# NGL2 RNA exonuclease NGL2, Saccharomyces cerevisiae [Q03264]

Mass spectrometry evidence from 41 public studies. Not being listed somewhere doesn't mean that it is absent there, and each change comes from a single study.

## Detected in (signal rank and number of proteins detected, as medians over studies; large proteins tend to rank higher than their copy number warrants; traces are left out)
• cultured cells; #1900 of 3700 (37 studies, middle half 1500 to 2100)

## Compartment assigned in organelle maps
• cytosol; yeast cells

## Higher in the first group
• 37 °C for 60 min vs 25 °C, Hsf1-depleted Msn2/4-deleted cells [Saccharomyces cerevisiae cells]: 3.4× (n=3)
• Hsf1 depletion with Msn2/Msn4 deletion vs wild type, at 37 °C for 60 min [Saccharomyces cerevisiae cells]: 3.6× (n=3)
• 42 °C for 30 min vs 25 °C, control strain [Saccharomyces cerevisiae anchor-away strain cells]: 14× (n=3)
• Hsf1 depletion with Msn2/Msn4 deletion vs control strain, at 37 °C for 30 min [Saccharomyces cerevisiae anchor-away strain cells]: 4.3× (n=3)
• desiccated and rehydrated soluble fraction vs total lysate [clarified lysate of Saccharomyces cerevisiae BY4742 cells from log-phase culture]: 1.5× (n=3)

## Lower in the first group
• 46 °C for 10 min vs 25 °C [soluble fraction of Saccharomyces cerevisiae cultures]: quantified only in 25 °C (n=3)
• 46 °C for 30 min vs 25 °C [soluble fraction of Saccharomyces cerevisiae cultures]: quantified only in 25 °C (n=3)
• nitrogen limitation (C/N 50) vs carbon limitation [Saccharomyces cerevisiae chemostat cultures at dilution rate 0.2 per hour]: 1.3× (n=2)
• 42 °C for 60 min vs 25 °C, wild type [Saccharomyces cerevisiae cells]: 2.6× (n=3)
• Hsf1 depletion with Msn2/Msn4 deletion vs wild type, at 42 °C for 60 min [Saccharomyces cerevisiae cells]: quantified only in WT soluble 42C (n=3)
• ethanol vs glucose as carbon source, wild type [Saccharomyces cerevisiae cells]: 1.5× (n=4)
• oleate vs glucose as carbon source [whole cells of Saccharomyces cerevisiae strain BY4741]: 1.7× (n=4)

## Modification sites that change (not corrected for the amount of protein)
• S377 phosphorylation (Q03264): heat shock vs exponential growth, both untreated [Saccharomyces cerevisiae cells grown in SD medium]: 3.8× higher (n=3)
• S377 phosphorylation (Q03264): starvation vs exponential growth [Saccharomyces cerevisiae BY4741 cells]: 3.4× lower (n=2)
• T339 phosphorylation (Q03264): nitrogen starvation vs exponential growth, wild type [Saccharomyces cerevisiae wild-type cells grown in synthetic dextrose complete medium]: 3.7× lower (n=6)